# HILIC LC-MS metabolites of cooked pectoralis profundus from grain-finished Black Angus cattle

Brisket muscle (pectoralis profundus) was taken from Black Angus cattle that were finished on grain in a feedlot for about 130 days and slaughtered at 18 to 22 months. The meat was ground, cooked to an internal 71 °C and analysed by hydrophilic interaction chromatography with negative-mode mass spectrometry. This mode is suited to very polar compounds such as sugars, sugar phosphates, short organic acids and nucleotides.

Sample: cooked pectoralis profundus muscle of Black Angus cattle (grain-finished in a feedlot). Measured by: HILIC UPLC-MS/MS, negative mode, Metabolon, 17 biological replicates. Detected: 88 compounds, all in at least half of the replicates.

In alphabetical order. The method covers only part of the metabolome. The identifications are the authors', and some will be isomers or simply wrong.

2'-AMP
2,3-Dihydroxy-2-methylbutyric acid
2,3-Dihydroxybutyric acid
2,4-Dihydroxybutyric acid
2-Aminoadipic acid
2-Hydroxyadipic acid
2-Hydroxybutyric acid or 2-Hydroxyisobutyric acid
2-Hydroxyglutaric acid
2-Hydroxyheptanoic acid (tentative)
2-Hydroxyisovaleric acid
2-Methylcitric acid
2-O-Methylascorbic acid
2-Oxoglutaric acid
3'-AMP
3-Hydroxy-2-ethylpropionic acid
3-Hydroxy-3-methylglutaric acid
3-Hydroxyadipic acid
3-Hydroxybutyric acid
3-Hydroxyglutaric acid
3-Hydroxyhexanoic acid
3-Hydroxyisobutyric acid
3-Hydroxyisovaleric acid
3-Methylglutaconic acid
Acetylphosphate
Allantoic acid
Allantoin
AMP
Arabinose
Arabitol or Xylitol
Arabonic acid or Xylonic acid
CDP-ethanolamine
Cholesterol sulfate
Citraconic acid or Glutaconic acid
CMP
Erythronic acid (tentative)
Ethylmalonic acid
Fructose
Fumaric acid
Gluconic acid
Glucosamine 6-phosphate
Glucose
Glucose 6-phosphate
Glucuronic acid
Glutaric acid
Glyceric acid
Glycerol 2-phosphate
Glycerol 3-phosphate
Gulonic acid (tentative)
Homocarnosine
Imidazoleacetic acid
Inositol 1-phosphate
Lactic acid
Lyxonic acid
Maleic acid
Malonic acid
Maltose
Mannitol or Sorbitol
Mannonic acid (tentative)
Mannose
Methylmalonic acid
Methylsuccinic acid
myo-Inositol
N-Acetylalanine
N-Acetylaspartic acid
N-Acetylglucosamine 1-phosphate
N-Acetylglucosamine 6-phosphate
N-Acetylserine
N-Acetyltaurine
N6-Acetyllysine
Orotic acid
Phenylpyruvic acid
Pyruvic acid
Ribitol
Ribonic acid
Ribose
Ribose 1-phosphate
Ribose 5-phosphate
Ribulose or Xylulose
Salicylic acid
Sebacic acid
Sedoheptulose
Sedoheptulose 7-phosphate
Suberic acid
Succinic acid
Sucrose
Threonic acid
UDP-N-acetylglucosamine or UDP-N-acetylgalactosamine
UMP

Glycolytic and pentose-phosphate intermediates (glucose 6-phosphate, ribose 5-phosphate, sedoheptulose 7-phosphate) appear together with lactic acid, the end product of the post-mortem glycolysis that acidifies meat. Several TCA-cycle acids (succinic, fumaric, 2-oxoglutaric) and ketone-body-related 3-hydroxybutyric acid were also detected.